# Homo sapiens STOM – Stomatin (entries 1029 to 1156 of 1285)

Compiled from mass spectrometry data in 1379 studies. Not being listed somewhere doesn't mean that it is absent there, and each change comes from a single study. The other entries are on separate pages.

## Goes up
  10 µM DUBTAC A1 (48 h) vs DMSO [human Huh7 cells]: 2.2x (n=3)
  day 7 vs day 0 of differentiation [human imBMEP-A immortalized bone marrow erythroid progenitor cells]: 5.3x (n=8)
  replicative senescent vs proliferative [NP-40-insoluble fraction of human IMR90 lung fibroblasts]: 1.5x (n=4)
  replicative senescent vs proliferative, both ATP-supplemented [NP-40-insoluble fraction of human IMR90 lung fibroblasts]: 1.6x (n=4)
  Inflachromene (5 days) vs untreated [proliferative early-passage human IMR90 lung fibroblasts]: 2.5x (n=3)
  DMAG-17 (3 days) vs untreated [proliferative early-passage human IMR90 lung fibroblasts]: 1.5x (n=3)
  serum starvation (0.01% FBS, 1 day) vs complete medium [proliferative early-passage human IMR90 lung fibroblasts]: 1.8x (n=3)
  hydrogen peroxide (2 h, lysed 24 h later) vs untreated [proliferative early-passage human IMR90 lung fibroblasts]: 1.6x (n=3)
  induced hepatocytes vs iPSCs, both control [induced hepatocytes differentiated from human iPSCs in culture vs human induced pluripotent stem cells]: 1.9x (n=5)
  day 1 vs day 0 of neuronal differentiation [H9 human embryonic stem cells differentiating into induced neurons by NGN2 induction]: 1.3x (n=2)
  day 2 vs day 0 of neuronal differentiation [H9 human embryonic stem cells differentiating into induced neurons by NGN2 induction]: 1.5x (n=2)
  FAM134A/B/C, TEX264 and CCPG1 quintuple knockout vs wild type [day-12 induced neurons derived from human H9 embryonic stem cells]: 1.4x (n=3)
  ATG12 knockout vs wild type [day-12 induced neurons derived from human H9 embryonic stem cells]: 1.3x (n=3)
  day 60 vs day 5 of maturation, wild type [human iPSC-derived cardiomyocytes]: 6.6x (n=3)
  day 17 of differentiation vs day 0 [human induced pluripotent stem cells differentiated into keratinocytes in culture]: 10x (n=5)
  day 4 of differentiation vs day 0 iPSCs [human Ff-I01 iPSCs differentiated into hepatocyte-like cells in 2D culture]: 1.7x (n=2)
  day 7 of differentiation vs day 0 iPSCs [human Ff-I01 iPSCs differentiated into hepatocyte-like cells in 2D culture]: 1.9x (n=3)
  day 9 of differentiation vs day 0 iPSCs [human Ff-I01 iPSCs differentiated into hepatocyte-like cells in 2D culture]: 1.5x (n=3)
  day 11 of differentiation vs day 0 iPSCs [human Ff-I01 iPSCs differentiated into hepatocyte-like cells in 2D culture]: 2.2x (n=3); this study has 3 more such comparisons
  basal-out suspension culture vs Matrigel culture, both in differentiation medium for 6 days [human jejunal enteroids derived from adult stem cells]: 3.7x (n=4)
  apical-out suspension culture vs Matrigel culture, both in differentiation medium for 6 days [human jejunal enteroids derived from adult stem cells]: 16x (n=4)
  PMA vs untreated, in SNORD127-inactivated cells [human K562 cells with SNORD127 gene inactivated]: 2.1x (n=3)
  PMA vs untreated, in SNORD91A-inactivated cells [human K562 cells with SNORD91A gene inactivated]: 1.9x (n=4)
  MYLIP knockdown vs non-targeting control [lysosomes isolated by Lyso-IP from human K562 CRISPRi cells (total lysosomal extract)]: 1.5x (n=3)
  ATP6V1E1 knockdown vs non-targeting control [lysosomes isolated by Lyso-IP from human K562 CRISPRi cells (total lysosomal extract)]: 1.5x (n=3)
  imatinib-resistant ImR vs parental K562, both drug-free [human K562 chronic myeloid leukemia cells and their imatinib-resistant derivative ImR]: 1.4x (n=4)
  chromophobe renal cell carcinoma tumour vs adjacent healthy kidney tissue [adjacent non-tumour kidney tissue from patients with chromophobe renal cell carcinoma]: 1.7x (n=10)
  hypoxia (1% O2, 48 h) then 5-day normoxic recovery vs normoxia at day 25 [iPSC-derived kidney organoids at day 25 of differentiation]: 1.6x (n=4)
  severe alcohol-related hepatitis vs healthy liver [RIPA-insoluble protein fraction of human liver tissue]: 2.1x (n=11)
  CL1-5 cell line vs CL1-0 cell line [membrane proteins from human lung adenocarcinoma cell lines]: 1.7x (n=3)
  M1 macrophages vs monocytes [monocyte-derived myeloid cells from healthy human blood donors vs monocytes from healthy human blood donors]: 3.1x (n=3)
  actinomycin D (18 h) vs untreated [human MDA-MB-231 breast cancer cells]: 1.5x (n=5)
  day 2 vs day 0 of adipogenic induction, no inhibitor [human mesenchymal stem cells during induced adipogenic differentiation]: 4.9x (n=3)
  doxycycline-induced EWSR1-FLI1 knockdown vs untreated [human MHH-ES-1 Ewing sarcoma cells with doxycycline-inducible EWSR1-FLI1 shRNA]: 2.9x (n=3)
  M1 polarization (LPS + IFN-gamma) vs M2 polarization (IL-4 + IL-13) [in vitro polarized macrophages derived from blood monocytes of healthy donors]: 2.5x (n=3)
  IGF1 supplementation vs none, day 5 of differentiation [primary human myotubes differentiated in culture from skeletal muscle myoblasts in serum-free medium]: 5.7x (n=4)
  day 120 vs day 40 in hSYN1::dTomato+ neurons [hSYN1::dTomato-positive cells FACS-sorted from telencephalic organoids grown from human H9 dual reporter stem cells]: 1.9x (n=3)
  EZH2 inhibitor vs DMSO [human OCI-Ly18 diffuse large B cell lymphoma cells]: 2.2x (n=4)
  DOT1L inhibitor plus EZH2 inhibitor vs DMSO [human OCI-Ly18 diffuse large B cell lymphoma cells]: 2.2x (n=4)
  EZH2 inhibitor vs DMSO [human OCI-Ly7 diffuse large B cell lymphoma cells]: 1.8x (n=4)
  RMC-7977 (168 h) vs DMSO [human PANC-1 pancreatic cancer cells]: 2.2x (n=3)
  pancreatic ductal adenocarcinoma vs normal [formalin-fixed paraffin-embedded pancreas tissue from people]: 3.3x (n=9)
  day 59 duct-like organoids vs day 13 pancreatic progenitors [pancreatic cells differentiated in vitro from human embryonic stem cell line HUES8]: 2.7x (n=3)
  500 nM brequinar (7 days) vs DMSO [human PaTu-8902 pancreatic cancer cells]: 1.8x (n=3)
  5 uM brequinar (7 days) vs DMSO [human PaTu-8902 pancreatic cancer cells]: 1.7x (n=3)
  JNJ-64619178 plus indisulam (96 h) vs DMSO [human PSN1 pancreatic cancer cells]: 2.5x (n=8)
  erythrocytes vs circulating reticulocytes [human erythrocytes isolated from peripheral blood vs human circulating reticulocytes isolated from peripheral blood]: 1.7x (n=4)
  day 18 vs day 0 of neuronal induction, 3D culture [human ReNcell neural stem cells differentiated into neurons]: 1.3x (n=2)
  palbociclib alone (enlarged) vs palbociclib plus Torin1 for 6 days [human RPE1 cells arrested in G1 with palbociclib]: 1.7x (n=3)
  enlarged cells vs contact-inhibited cells, both in palbociclib for 6 days [human RPE1 cells arrested in G1 with palbociclib]: 1.6x (n=3)
  10 µM TBBPS vs DMSO (8 days) [in vitro differentiated human SGBS adipocytes]: 1.6x (n=4)
  retinoic acid in 10% FBS for 6 days vs undifferentiated [human SH-SY5Y neuroblastoma cells]: 2.8x (n=3)
  retinoic acid then retinoic acid plus TPA in 10% FBS for 6 days vs undifferentiated [human SH-SY5Y neuroblastoma cells]: 2.6x (n=3)
  differentiation for 10 days vs undifferentiated, wild type [human SH-SY5Y neuroblastoma cells]: 2.7x (n=3)
  doxycycline-induced EWSR1-FLI1 knockdown vs untreated [human SK-ES-1 Ewing sarcoma cells with doxycycline-inducible EWSR1-FLI1 shRNA]: 2x (n=3)
  skin incision vs contralateral non-incised skin [skin biopsies of human volunteers]: 1.9x (n=21)
  2 days after wounding vs 1 day after wounding [full-thickness skin biopsies from leg wounds of healthy older adults]: 2.5x (n=14)
  7 days after wounding vs 1 day after wounding [full-thickness skin biopsies from leg wounds of healthy older adults]: 1.6x (n=14)
  500 nM decitabine vs untreated [human SKOV3-IP1 ovarian cancer cells]: 2.4x (n=3)
  periprosthetic joint infection vs non-infectious arthroplasty failure [sonicate fluid from arthroplasty components removed at revision surgery from people]: 2.4x (n=24)
  DOT1L inhibitor plus EZH2 inhibitor vs DMSO [human SU-DHL-6 diffuse large B cell lymphoma cells]: 1.6x (n=4)
  semantic dementia vs non-demented controls [laser-microdissected grey matter of temporal cortex from human post-mortem brain]: 1.5x (n=22)
  TNF plus cycloheximide (4 h) vs before treatment [culture supernatant of human THP-1 cells]: 3.5x (n=4)
  TNF plus cycloheximide (24 h) vs before treatment [culture supernatant of human THP-1 cells]: 2x (n=4)
  PMA-differentiated M0 macrophages vs undifferentiated THP-1 monocytes [PMA-differentiated human THP-1 macrophages vs human THP-1 cells]: 2.9x (n=3)
  Nutlin-3a (24 h) vs DMSO, in parental cells [human U2OS osteosarcoma cells]: 1.9x (n=10)
  CPSF6 knockdown vs non-silencing control, both at 37 °C [human U-2 OS osteosarcoma cells]: 2x (n=4)
  CPSF6 knockdown vs non-silencing control, both at 32 °C [human U-2 OS osteosarcoma cells]: 2.1x (n=4)
  CPSF6 knockdown vs non-silencing control, both at 39 °C [human U-2 OS osteosarcoma cells]: 1.9x (n=4)
  TNF plus Smac mimetic plus IDN-6556 (7 h) vs untreated [culture supernatant of human U937 cells]: 2.5x (n=4)
  IDN-6556 added to TNF plus Smac mimetic (7 h) [culture supernatant of human U937 cells]: 3.3x (n=4)
  laminar shear stress vs static [human umbilical vein endothelial cells (HUVEC) cultured under flow or static conditions]: 1.6x (n=4)
  stage T2-T3 grade 3 vs stage Ta grade 1 tumours [urothelial bladder cancer tissue from patients]: 2.3x (n=6)
  aging vs control [human WI-38 fibroblast cells]: 2.5x

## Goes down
  22Rv1 prostate cancer cells vs benign RWPE-1 cells, both in MEM [human 22Rv1 prostate cancer cells vs human RWPE-1 benign prostate epithelial cells]: 8x (n=3)
  triple-negative breast tumor vs matched adjacent non-tumor tissue [surgically resected breast tissue from patients with triple-negative breast cancer]: 2.7x (n=9)
  BT-549 triple-negative breast cancer cells vs non-tumorigenic MCF-10A cells [human BT-549 breast cancer cells vs human MCF-10A breast epithelial cells]: 2.9x (n=9)
  3D culture vs 2D culture [human C3A hepatocellular carcinoma cells]: 2.5x (n=3)
  day 43 vs day 0 of differentiation [human cerebral organoids derived from stem cells]: 2x (n=4)
  primary colorectal carcinoma vs normal adjacent mucosa [colon tissue of patients with metastatic colorectal cancer]: 3.6x (n=4)
  L37AY40A mutant anastellin (30 µM, 24 h) vs untreated [conditioned basal media from primary human coronary artery smooth muscle cells]: 2.3x (n=3)
  cortical organoids (IDMA medium) vs undifferentiated iPSCs [10-week cortical organoids differentiated from human induced pluripotent stem cells vs human induced pluripotent stem cells (UCLiOO017-A-1 line)]: 2.8x (n=3)
  cortical organoids (BrainPhys medium) vs undifferentiated iPSCs [10-week cortical organoids differentiated from human induced pluripotent stem cells vs human induced pluripotent stem cells (UCLiOO017-A-1 line)]: 1.8x (n=3)
  Plasmax vs DMEM culture medium [human CRL-1620 brain cancer cells]: 3.7x (n=3)
  Plasmax vs EMEM culture medium [human CRL-1620 brain cancer cells]: 2.9x (n=3)
  neoplastic parenchyma vs histologically healthy acinar parenchyma [microdissected parenchymal regions of pancreas from pancreatic ductal adenocarcinoma patients]: 2.1x (n=9)
  TGFB1 (10 ng/mL, 48 h) vs untreated [human HCCLM3 hepatocellular carcinoma cells]: 1.5x (n=3)
  BI03058451 (1 µM, 24 h) vs DMSO [human HEK293 cells]: 1.3x (n=3)
  cycloheximide (100 µg/ml, 24 h) vs DMSO [human HEK293 cells]: 1.4x (n=3)
  CC-885 (1 µM, 24 h) vs DMSO [human HEK293 cells]: 1.3x (n=3)
  doxycycline-induced SPG7 E409Q vs uninduced (DMSO) [human HEK cells with inducible His-tagged SPG7]: 1.5x (n=5)
  CRISTA (SMIM26) knockout vs scramble control [mitochondria isolated from human HEK293T cells]: 1.8x (n=4)
  HNF4A DNA-binding domain deletion vs wild type, at day 9 [hepatic progenitor cells (day 9 of differentiation) derived from human embryonic stem cells]: quantified only in Day 9 WT (n=4)
  HNF4A SUMO consensus motif mutant (K365R, D367A) vs wild type, at day 9 [hepatic progenitor cells (day 9 of differentiation) derived from human embryonic stem cells]: quantified only in Day 9 WT (n=4)
  HNF4A DNA-binding domain deletion vs wild type, at day 16 [immature hepatocytes (day 16 of differentiation) derived from human embryonic stem cells]: 6.6x (n=4)
  serum-free substitute vs fetal bovine serum at seeding, 2 weeks culture [3D spheroids of primary human hepatocytes]: 1.6x (n=4)
  day 6 vs day 0 of neuronal differentiation [H9 human embryonic stem cells differentiating into induced neurons by NGN2 induction]: 1.5x (n=2)
  9 days of differentiation vs undifferentiated iPSCs [human iPSC-derived NGN2-induced glial-free excitatory neurons (igNeurons) differentiated from iPSCs]: 2.8x (n=3)
  day 40 neurons vs undifferentiated iPSCs [human iPSC-derived NGN2-induced glial-free excitatory neurons (igNeurons) differentiated from iPSCs]: 1.6x (n=3)
  day 7 of neuronal induction vs undifferentiated iPSCs [human iPSC-derived cells carrying doxycycline-inducible NGN2, cultured feeder-free]: quantified only in iPSC (n=3)
  day 14 of neuronal induction vs undifferentiated iPSCs [human iPSC-derived cells carrying doxycycline-inducible NGN2, cultured feeder-free]: quantified only in iPSC (n=3)
  iPSC 201B7 vs parental dermal fibroblasts [human induced pluripotent stem cells 201B7 vs human dermal fibroblasts HDF1388 in culture]: 20x (n=3)
  passage 0 vs day 17 of differentiation [human induced pluripotent stem cells differentiated into keratinocytes in culture]: 1.8x (n=5)
  day 3 of neuronal differentiation vs undifferentiated iPSCs [human KOLF2.1J iPSCs differentiated into neurons in culture]: 2.6x (n=5)
  day 7 of neuronal differentiation vs undifferentiated iPSCs [human KOLF2.1J iPSCs differentiated into neurons in culture]: 13x (n=5)
  day 10 of neuronal differentiation vs undifferentiated iPSCs [human KOLF2.1J iPSCs differentiated into neurons in culture]: quantified only in day 0 (n=5)
  day 14 of neuronal differentiation vs undifferentiated iPSCs [human KOLF2.1J iPSCs differentiated into neurons in culture]: quantified only in day 0 (n=5); this study has 2 more such comparisons
  day 1 vs day 0 of doxycycline-induced NGN3 differentiation [human NGN3-inducible iPSC-derived neurons (NGN3m line) differentiated in culture]: 1.5x (n=3)
  day 5 vs day 0 of doxycycline-induced NGN3 differentiation [human NGN3-inducible iPSC-derived neurons (NGN3m line) differentiated in culture]: quantified only in Day 0 (n=3)
  chronic BRAF-inhibitor resistant vs parental, both DMSO-treated [human K029A melanoma cells]: 1.4x (n=3)
  differentiation day 2 (48 h) vs proliferating myoblasts (day -1) [immortalized human KM155C25 skeletal muscle satellite cells]: 1.5x (n=3)
  differentiation day 3 (72 h) vs proliferating myoblasts (day -1) [immortalized human KM155C25 skeletal muscle satellite cells]: 1.7x (n=3)
  differentiation day 4 (96 h) vs proliferating myoblasts (day -1) [immortalized human KM155C25 skeletal muscle satellite cells]: 1.8x (n=3)
  hepatocellular carcinoma tumor vs adjacent non-tumor tissue [liver tissue from patients with hepatocellular carcinoma]: 2.2x (n=124)
  LNCaP prostate cancer cells vs benign RWPE-1 cells, both in MEM [human LNCaP prostate cancer cells vs human RWPE-1 benign prostate epithelial cells]: quantified only in RWPE-1 MEM (n=3)
  lung tumor vs normal tumor-adjacent tissue [lung tissue of non-small cell lung cancer patients]: 2.4x (n=25)
  large cell neuroendocrine carcinoma vs adenocarcinoma [early-stage non-small cell lung cancer tumours]: 1.3x (n=10)
  M2a vs M1 polarization, both in 2D culture [human macrophages cultured on type I collagen]: 5.5x (n=2)
  TGF-β1 (10 days) vs untreated [human MCF10A cells]: 1.4x (n=2)
  human plasma-like medium vs conventional DMEM, both in 2D culture [human MCF-7 breast cancer cells]: 2.3x (n=4)
  long-term estrogen-deprived (LTED) vs parental, both serum-starved and unstimulated [human MCF7 breast cancer cells]: 3.9x (n=3)
  tamoxifen-resistant (TAMR) vs parental, both serum-starved and unstimulated [human MCF7 breast cancer cells]: 4.4x (n=3)
  long-term estrogen-deprived (LTED) cells in their own estrogen-free medium vs parental cells in normal medium [human MCF7 breast cancer cells]: 3.7x (n=3)
  tamoxifen-resistant (TAMR) cells with 4-hydroxytamoxifen vs parental cells in normal medium [human MCF7 breast cancer cells]: 1.8x (n=3)
  long-term estrogen deprivation vs parental regular medium [human MCF7 breast cancer cells]: 4.3x (n=3)
  MDA-MB-231 triple-negative breast cancer cells vs non-tumorigenic MCF-10A cells [human MDA-MB-231 breast cancer cells vs human MCF-10A breast epithelial cells]: 74x (n=9)
  radioresistant vs parental (radiosensitive) [human MDA-MB-231 triple-negative breast cancer cells]: 5.6x (n=3)
  100 nM crenolanib vs DMSO control [human MOLM-14 acute myeloid leukemia cells]: 1.6x (n=3)